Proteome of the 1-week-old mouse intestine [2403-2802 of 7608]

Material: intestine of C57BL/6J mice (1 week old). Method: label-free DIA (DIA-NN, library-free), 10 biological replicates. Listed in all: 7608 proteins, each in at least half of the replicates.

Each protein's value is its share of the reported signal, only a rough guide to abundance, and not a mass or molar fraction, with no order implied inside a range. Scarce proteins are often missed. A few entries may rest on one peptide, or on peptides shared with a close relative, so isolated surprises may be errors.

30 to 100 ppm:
- Abcb9 ABC-type oligopeptide transporter ABCB9
- Abcg2 Broad substrate specificity ATP-binding cassette transporter ABCG2
- Abhd3 Phospholipase ABHD3
- Acad9 Complex I assembly factor ACAD9, mitochondrial
- Acbd5 Acyl-CoA-binding domain-containing protein 5
- Acsf2 Medium-chain acyl-CoA ligase ACSF2, mitochondrial
- Acss1 Acetyl-coenzyme A synthetase 2-like, mitochondrial
- Aebp1 Adipocyte enhancer-binding protein 1
- Akt1 RAC-alpha serine/threonine-protein kinase
- Ank2 Ankyrin-2
- Ank3 Ankyrin-3
- Anks1a Ankyrin repeat and SAM domain-containing protein 1A
- Anxa7 Annexin A7
- Ap1ar AP1AR
- Ap1g1 AP-1 complex subunit gamma-1
- Ap1g2 AP-1 complex subunit gamma-like 2
- Apex1 DNA repair nuclease/redox regulator APEX1
- Apool MICOS complex subunit Mic27
- Arfgap1 ADP-ribosylation factor GTPase-activating protein 1
- Arhgap21 Rho GTPase-activating protein 21
- Arhgef12 Rho guanine nucleotide exchange factor 12
- Arih1 E3 ubiquitin-protein ligase ARIH1
- As3mt Arsenite methyltransferase
- Atad1 Outer mitochondrial transmembrane helix translocase
- Atad2b ATPase family, AAA domain-containing 2B
- Atad3a ATPase family AAA domain-containing protein 3A
- Atg5 Autophagy protein 5
- Atl2 Atlastin-2
- Atl3 Atlastin-3
- Atp6v0a1 V-type proton ATPase 116 kDa subunit a 1
- Atp6v1d V-type proton ATPase subunit D
- Atp6v1h V-type proton ATPase subunit H
- Atxn10 Ataxin-10
- B3gnt6 Acetylgalactosaminyl-O-glycosyl-glycoprotein beta-1,3-N-acetylglucosaminyltransferase
- BC034090 cDNA sequence BC034090
- Bcas1 Breast carcinoma-amplified sequence 1 homolog
- Bcl10 B-cell lymphoma/leukemia 10
- Bcl2l13 Bcl-2-like protein 13
- Bcl2l15 Bcl-2-like protein 15
- Bicd2 Protein bicaudal D homolog 2
- Blvra Biliverdin reductase A
- Bpgm Bisphosphoglycerate mutase
- Bphl Serine hydrolase BPHL
- Bpifa2 BPI fold-containing family A member 2
- Bpifb9a Vomeromodulin
- Bpnt2 Golgi-resident adenosine 3',5'-bisphosphate 3'-phosphatase
- Bsn Protein bassoon
- Ca6 Carbonic anhydrase 6
- Capg Macrophage-capping protein
- Carmil1 F-actin-uncapping protein LRRC16A
- Cbfb Core-binding factor subunit beta
- Cbr3 Carbonyl reductase [NADPH] 3
- Cc2d1b Coiled-coil and C2 domain-containing protein 1B
- Ccar2 Cell cycle and apoptosis regulator protein 2
- Ccdc22 Coiled-coil domain-containing protein 22
- Cd74 H-2 class II histocompatibility antigen gamma chain
- Cdc42ep4 Cdc42 effector protein 4
- Cdh11 Cadherin-11
- Cdk11b Cyclin-dependent kinase 11B
- Ceacam1 Cell adhesion molecule CEACAM1
- Chchd5 Coiled-coil-helix-coiled-coil-helix domain-containing protein 5
- Ciao2b Cytosolic iron-sulfur assembly component 2B
- Cisd3 CDGSH iron-sulfur domain-containing protein 3, mitochondrial
- Clpx ATP-dependent clpX-like chaperone, mitochondrial
- Cluh Clustered mitochondria protein homolog
- Cmas N-acylneuraminate cytidylyltransferase
- Coa5 Cytochrome c oxidase assembly factor 5
- Col12a1 Collagen alpha-1(XII) chain
- Col5a1 Collagen alpha-1(V) chain
- Col6a6 Collagen alpha-6(VI) chain
- Commd8 COMM domain-containing protein 8
- Cops2 COP9 signalosome complex subunit 2
- Coq8a Atypical kinase COQ8A, mitochondrial
- Cpsf1 Cleavage and polyadenylation specificity factor subunit 1
- Csde1 Cold shock domain-containing protein E1
- Csrp2 Cysteine and glycine-rich protein 2
- Ctnna2 Catenin alpha-2
- Ctrl Chymopasin
- Cwc27 Spliceosome-associated protein CWC27 homolog
- Ddx17 Probable ATP-dependent RNA helicase DDX17
- Ddx6 Probable ATP-dependent RNA helicase DDX6
- Dera Deoxyribose-phosphate aldolase
- Diaph1 Protein diaphanous homolog 1
- Dis3l DIS3-like exonuclease 1
- Dnajb11 DnaJ homolog subfamily B member 11
- Dnajc1 DnaJ homolog subfamily C member 1
- Dnajc24 DnaJ homolog subfamily C member 24
- Dpep1 Dipeptidase 1
- Dpm1 Dolichol-phosphate mannosyltransferase subunit 1
- Dpyd Dihydropyrimidine dehydrogenase [NADP(+)]
- Ece1 Endothelin-converting enzyme 1
- Edc4 Enhancer of mRNA-decapping protein 4
- Eed Polycomb protein EED
- Efl1 Elongation factor-like GTPase 1
- Ehbp1l1 EH domain-binding protein 1-like protein 1
- Ehd4 EH domain-containing protein 4
- Eif3d Eukaryotic translation initiation factor 3 subunit D
- Eif3h Eukaryotic translation initiation factor 3 subunit H
- Eif3l Eukaryotic translation initiation factor 3 subunit L
- Eln Elastin
- Emb Embigin
- Emc10 ER membrane protein complex subunit 10
- Endog Endonuclease G, mitochondrial
- Epb41l1 Band 4.1-like protein 1
- Etf1 Eukaryotic peptide chain release factor subunit 1
- Faf2 FAS-associated factor 2
- Fam13a Protein FAM13A
- Fam234a Protein FAM234A
- Farp1 FERM, ARHGEF and pleckstrin domain-containing protein 1
- Fat1 FAT atypical cadherin 1
- Fermt2 Fermitin family homolog 2
- Fga Fibrinogen alpha chain
- Fgg Fibrinogen gamma chain
- Fggy FGGY carbohydrate kinase domain-containing protein
- Fhl2 Four and a half LIM domains protein 2
- Fkbp7 Peptidyl-prolyl cis-trans isomerase FKBP7
- FRRS1 Ferric-chelate reductase 1
- Fryl FRY-like transcription coactivator
- Gabpa GA-binding protein alpha chain
- Gamt Guanidinoacetate N-methyltransferase
- Gart Trifunctional purine biosynthetic protein adenosine-3
- Gc Vitamin D-binding protein
- Gcc1 GRIP and coiled-coil domain-containing protein 1
- Gchfr GTP cyclohydrolase 1 feedback regulatory protein
- Gcn1 Stalled ribosome sensor GCN1
- Ghrl Appetite-regulating hormone
- Gigyf2 GRB10-interacting GYF protein 2
- Glipr2 Golgi-associated plant pathogenesis-related protein 1
- Glmp Glycosylated lysosomal membrane protein
- Glyr1 Cytokine-like nuclear factor N-PAC
- Gm19402 Predicted gene, 19402
- Gnai3 Guanine nucleotide-binding protein G(i) subunit alpha-3
- Gnas Guanine nucleotide-binding protein G(s) subunit alpha isoforms XLas
- Golga1 Golgin subfamily A member 1
- Golga3 Golgin subfamily A member 3
- Gpld1 Phosphatidylinositol-glycan-specific phospholipase D
- Gpx2 Glutathione peroxidase 2
- Gria2 Glutamate receptor 2
- Gtf3c1 General transcription factor 3C polypeptide 1
- Gvin1 Interferon-induced very large GTPase 1
- H2-Aa H-2 class II histocompatibility antigen, A-K alpha chain
- H2-Ab1 H-2 class II histocompatibility antigen, A-D beta chain
- H2-Ob Histocompatibility 2, O region beta locus
- Hars1 Histidine--tRNA ligase, cytoplasmic
- Hbs1l HBS1-like protein
- Hdhd2 Haloacid dehalogenase-like hydrolase domain-containing protein 2
- Hipk3 Homeodomain-interacting protein kinase 3
- Hk1 Hexokinase-1
- Hmgcs1 Hydroxymethylglutaryl-CoA synthase, cytoplasmic
- Hnf1a Hepatocyte nuclear factor 1-alpha
- Hnrnpll Heterogeneous nuclear ribonucleoprotein L-like
- Hnrnpul1 Heterogeneous nuclear ribonucleoprotein U-like protein 1
- Hook3 Protein Hook homolog 3
- Hsd17b13 17-beta-hydroxysteroid dehydrogenase 13
- Hsph1 Heat shock protein 105 kDa
- Htatsf1 17S U2 SnRNP complex component HTATSF1
- Htt Huntingtin
- Iars2 Isoleucine--tRNA ligase, mitochondrial
- Icam1 Intercellular adhesion molecule 1
- Ifit3 Interferon-induced protein with tetratricopeptide repeats 3
- Igf2bp2 Insulin-like growth factor 2 mRNA-binding protein 2
- Ighv1-81 Immunoglobulin heavy variable 1-81
- Igkv14-111 Immunoglobulin kappa variable 14-111
- Ilf2 Interleukin enhancer-binding factor 2
- Ina Alpha-internexin
- Irgq Immunity-related GTPase family Q protein
- Isoc1 Isochorismatase domain-containing protein 1
- Isoc2a Isochorismatase domain-containing protein 2A
- Itgb3 Integrin beta-3
- Jph2 Junctophilin-2
- Kif13b Kinesin family member 13B
- Kras GTPase KRas
- Krt6a Keratin, type II cytoskeletal 6A
- Krt77 Keratin, type II cytoskeletal 1b
- Lama5 Laminin subunit alpha-5
- Lamtor2 Ragulator complex protein LAMTOR2
- Larp4b La-related protein 4B
- Ldlr Low-density lipoprotein receptor
- Leg1 Protein LEG1 homolog
- Lhpp Phospholysine phosphohistidine inorganic pyrophosphate phosphatase
- Limd1 LIM domain-containing protein 1
- Lims1 LIM and senescent cell antigen-like-containing domain protein 1
- Litaf Lipopolysaccharide-induced tumor necrosis factor-alpha factor homolog
- Lnpep Leucyl-cystinyl aminopeptidase
- Lyn Tyrosine-protein kinase Lyn
- Lztfl1 Leucine zipper transcription factor-like protein 1
- Magt1 Dolichyl-diphosphooligosaccharide--protein glycosyltransferase subunit MAGT1
- Maoa Amine oxidase [flavin-containing] A
- Mapk14 Mitogen-activated protein kinase 14
- Marchf6 E3 ubiquitin-protein ligase MARCHF6
- Mat2b Methionine adenosyltransferase 2 subunit beta
- Mcm4 DNA replication licensing factor MCM4
- Mcm6 DNA replication licensing factor MCM6
- Mcts1 Malignant T-cell-amplified sequence 1
- Mcu Calcium uniporter protein, mitochondrial
- Me2 NAD-dependent malic enzyme, mitochondrial
- Meaf6 Chromatin modification-related protein MEAF6
- Med30 Mediator of RNA polymerase II transcription subunit 30
- Mfap1a/Mfap1b Microfibrillar-associated protein 1A
- Mfap5 Microfibrillar-associated protein 5
- Mob1b/Mob1a MOB kinase activator 1B
- Mob4 MOB-like protein phocein
- Mon2 Protein MON2 homolog
- Morf4l2 Mortality factor 4-like protein 2
- Mpst 3-mercaptopyruvate sulfurtransferase
- Mrpl54 Large ribosomal subunit protein mL54
- Mrps16 Small ribosomal subunit protein bS16m
- Mrps18b Small ribosomal subunit protein mS40
- Mrps23 Small ribosomal subunit protein mS23
- Mrps34 Small ribosomal subunit protein mS34
- Mrps7 Small ribosomal subunit protein uS7m
- Mt1 Metallothionein-1
- Mtus1 Microtubule-associated tumor suppressor 1 homolog
- Mydgf Myeloid-derived growth factor
- Myo5b Unconventional myosin-Vb
- Myo5c Myosin VC
- Naa38 N-alpha-acetyltransferase 38, NatC auxiliary subunit
- Nampt Nicotinamide phosphoribosyltransferase
- Nck1 SH2/SH3 adapter protein Nck1
- Ndufa1 NADH dehydrogenase [ubiquinone] 1 alpha subcomplex subunit 1
- Nedd4l E3 ubiquitin-protein ligase NEDD4-like
- Nefh Neurofilament heavy polypeptide
- Nefm Neurofilament medium polypeptide
- Nit1 Deaminated glutathione amidase
- Nit2 Omega-amidase NIT2
- Nmral1 NmrA-like family domain-containing protein 1
- Nomo1 BOS complex subunit NOMO1
- Nqo1 NAD(P)H dehydrogenase [quinone] 1
- Nras GTPase NRas
- Nt5c3a Cytosolic 5'-nucleotidase 3A
- Nt5c3b 7-methylguanosine phosphate-specific 5'-nucleotidase
- Ntmt1 N-terminal Xaa-Pro-Lys N-methyltransferase 1
- Nudt21 Cleavage and polyadenylation specificity factor subunit 5
- Nudt3 Diphosphoinositol polyphosphate phosphohydrolase 1
- Nufip2 FMR1-interacting protein NUFIP2
- Nup205 Nucleoporin 205
- Nup85 Nuclear pore complex protein Nup85
- Nup98 Nuclear pore complex protein Nup98-Nup96
- Optn Optineurin
- Oxct1 Succinyl-CoA:3-ketoacid coenzyme A transferase 1, mitochondrial
- P2rx4 P2X purinoceptor 4
- Pacsin1 Protein kinase C and casein kinase substrate in neurons protein 1
- Paf1 RNA polymerase II-associated factor 1 homolog
- Papss2 Bifunctional 3'-phosphoadenosine 5'-phosphosulfate synthase 2
- Parp1 Poly [ADP-ribose] polymerase 1
- Patj InaD-like protein
- Pck2 Phosphoenolpyruvate carboxykinase [GTP], mitochondrial
- Pdcl Phosducin-like protein
- Pdia2 Protein disulfide-isomerase A2
- Pet117 Protein PET117 homolog, mitochondrial
- Pex39 Peroxisomal biogenesis factor 39
- Phax Phosphorylated adapter RNA export protein
- Phc2 Polyhomeotic-like protein 2
- Pipox Peroxisomal sarcosine oxidase
- Plekha6 Pleckstrin homology domain-containing family A member 6
- Plg Plasminogen
- Plin4 Perilipin-4
- Plxnb2 Plexin-B2
- Pml Protein PML
- Pmpcb Mitochondrial-processing peptidase subunit beta
- Polr2d DNA-directed RNA polymerase II subunit RPB4
- Polr2j DNA-directed RNA polymerase II subunit RPB11
- Ppil1 Peptidyl-prolyl cis-trans isomerase-like 1
- Ppme1 Protein phosphatase methylesterase 1
- Ppox Protoporphyrinogen oxidase
- Ppp1r13b Apoptosis-stimulating of p53 protein 1
- Ppp4r1 Serine/threonine-protein phosphatase 4 regulatory subunit 1
- Prc1 Protein regulator of cytokinesis 1
- Prkcd Protein kinase C delta type
- Psmb5 Proteasome subunit beta type-5
- Psmd3 26S proteasome non-ATPase regulatory subunit 3
- Psmd6 26S proteasome non-ATPase regulatory subunit 6
- Psme3ip1 PSME3-interacting protein
- Psmf1 Proteasome inhibitor PI31 subunit
- Ptgfrn Prostaglandin F2 receptor negative regulator
- Ptpa Serine/threonine-protein phosphatase 2A activator
- Ptpn11 Tyrosine-protein phosphatase non-receptor type 11
- Puf60 Poly(U)-binding-splicing factor PUF60
- Pxn Paxillin
- Rab5a Ras-related protein Rab-5A
- Rab9a Ras-related protein Rab-9A
- Raph1 Ras association (RalGDS/AF-6) and pleckstrin homology domains 1
- Raver1 Ribonucleoprotein PTB-binding 1
- Rbfox2 RNA binding protein fox-1 homolog 2
- Rbm26 RNA-binding protein 26
- Rbm4 RNA-binding protein 4
- Rbms1 RNA-binding motif, single-stranded-interacting protein 1
- Rbms2 RNA-binding motif, single-stranded-interacting protein 2
- Rcsd1 CapZ-interacting protein
- Rdx Radixin
- Reep5 Receptor expression-enhancing protein 5
- Reg4 Regenerating islet-derived protein 4
- Rgs10 Regulator of G-protein signaling 10
- Rims2 Regulating synaptic membrane exocytosis protein 2
- Rnf114 E3 ubiquitin-protein ligase RNF114
- Rnf126 E3 ubiquitin-protein ligase RNF126
- Rnf185 E3 ubiquitin-protein ligase RNF185
- Rnmt mRNA cap guanine-N(7) methyltransferase
- Ruvbl2 RuvB-like 2
- S100a16 Protein S100-A16
- S100a9 Protein S100-A9
- Saal1 Protein SAAL1
- Sacm1l Phosphatidylinositol-3-phosphatase SAC1
- Scamp2 Secretory carrier-associated membrane protein 2
- Sdc1 Syndecan-1
- Sdf4 45 kDa calcium-binding protein
- Sdhaf2 Succinate dehydrogenase assembly factor 2, mitochondrial
- Sec14l2 SEC14-like protein 2
- Sec16a Protein transport protein Sec16A
- Sephs2 Selenide, water dikinase 2
- Serping1 Plasma protease C1 inhibitor
- Sgsh Heparan N-sulfatase
- Sh3bp1 SH3 domain-binding protein 1
- Sh3gl2 Endophilin-A1
- Sirpa Tyrosine-protein phosphatase non-receptor type substrate 1
- Skic8 Superkiller complex protein 8
- Slc16a1 Monocarboxylate transporter 1
- Slc23a1 Solute carrier family 23 member 1
- Slc25a10 Mitochondrial dicarboxylate carrier
- Slc25a22 Mitochondrial glutamate carrier 1
- Slc25a24 Mitochondrial adenyl nucleotide antiporter SLC25A24
- Slc2a2 Solute carrier family 2, facilitated glucose transporter member 2
- Slc39a4 Zinc transporter ZIP4
- Slc46a3 Lysosomal proton-coupled steroid conjugate and bile acid symporter SLC46A3
- Slc7a7 Y+L amino acid transporter 1
- Smap1 Stromal membrane-associated protein 1
- Smarcc1 SWI/SNF complex subunit SMARCC1
- Smc1a Structural maintenance of chromosomes protein 1A
- Smndc1 Survival of motor neuron-related-splicing factor 30
- Snap25 Synaptosomal-associated protein 25
- Snrnp27 U4/U6.U5 small nuclear ribonucleoprotein 27 kDa protein
- Snrpf Small nuclear ribonucleoprotein F
- Sntb2 Beta-2-syntrophin
- Snx18 Sorting nexin-18
- Spag7 Sperm-associated antigen 7
- Sqor Sulfide:quinone oxidoreductase, mitochondrial
- Srm Spermidine synthase
- Srp14 Signal recognition particle 14 kDa protein
- Srpk1 SRSF protein kinase 1
- St3gal4 CMP-N-acetylneuraminate-beta-galactosamide-alpha-2,3-sialyltransferase 4
- Stam Signal transducing adapter molecule 1
- Stam2 Signal transducing adapter molecule 2
- Stat3 Signal transducer and activator of transcription 3
- Stbd1 Starch-binding domain-containing protein 1
- Stk26 Serine/threonine-protein kinase 26
- Stk39 STE20/SPS1-related proline-alanine-rich protein kinase
- Stk4 Serine/threonine-protein kinase 4
- Stom Stomatin
- Strap Serine-threonine kinase receptor-associated protein
- Strn3 Striatin-3
- Stxbp2 Syntaxin-binding protein 2
- Styxl2 Serine/threonine/tyrosine-interacting-like protein 2
- Sugt1 Protein SGT1 homolog
- Swap70 Switch-associated protein 70
- Synrg Synergin gamma
- Tango2 Transport and Golgi organization 2 homolog
- Tars1 Threonine--tRNA ligase 1, cytoplasmic
- Tesl1 Testin
- Tfeb Transcription factor EB
- Tgoln1 Trans-Golgi network integral membrane protein 1
- Thap4 Peroxynitrite isomerase THAP4
- Thnsl2 Threonine synthase-like 2
- Thtpa Thiamine-triphosphatase
- Timm10b Mitochondrial import inner membrane translocase subunit Tim10 B
- Timm44 Mitochondrial import inner membrane translocase subunit TIM44
- Tinagl1 Tubulointerstitial nephritis antigen-like
- Tjp3 Tight junction protein ZO-3
- Tmed1 Transmembrane emp24 domain-containing protein 1
- Tmed2 Transmembrane emp24 domain-containing protein 2
- Tmem14c Transmembrane protein 14C
- Tmem167a Protein kish-A
- Tmem51 Transmembrane protein 51
- Tmf1 TATA element modulatory factor
- Tnfaip8l1 Tumor necrosis factor alpha-induced protein 8-like protein 1
- Tpte Transmembrane phosphatase with tensin homology
- Tradd Tumor necrosis factor receptor type 1-associated DEATH domain protein
- Trafd1 TRAF-type zinc finger domain-containing protein 1
- Trim31 E3 ubiquitin-protein ligase TRIM31
- Trir Telomerase RNA component interacting RNase
- Tsc22d3 TSC22 domain family protein 3
- Tsg101 Tumor susceptibility gene 101 protein
- Tspan3 Tetraspanin-3
- Tst Thiosulfate sulfurtransferase
- Twf2 Twinfilin-2
- Ube2g2 Ubiquitin-conjugating enzyme E2 G2
- Ube2l6 Ubiquitin/ISG15-conjugating enzyme E2 L6
- Ufd1 Ubiquitin recognition factor in ER-associated degradation protein 1
- Uqcc6 Ubiquinol-cytochrome c reductase complex assembly factor 6
- Ushbp1 Harmonin-binding protein USHBP1
- Vcan Versican core protein
- Vkorc1l1 Vitamin K epoxide reductase complex subunit 1-like protein 1
- Vmp1 Vacuole membrane protein 1
- Vps36 Vacuolar protein-sorting-associated protein 36
- Xpo1 Exportin-1
- Xrcc1 DNA repair protein XRCC1
- Ylpm1 YLP motif-containing protein 1
- Ythdf3 YTH domain-containing family protein 3
- Zc3h4 Zinc finger CCCH domain-containing protein 4
- Zdbf2 DBF4-type zinc finger-containing protein 2 homolog
- Zmiz1 Zinc finger MIZ domain-containing protein 1